Os11g0181100, Transmembrane 9 superfamily member, Oryza sativa

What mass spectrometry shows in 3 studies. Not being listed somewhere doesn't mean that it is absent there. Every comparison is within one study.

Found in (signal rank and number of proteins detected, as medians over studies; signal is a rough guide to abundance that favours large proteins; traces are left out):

seed: no. 1700 of 6000 (1 study)
leaf: no. 2900 of 7700 (2 studies, 2300 to 3500)
seedling: no. 2600 of 4200 (1 study)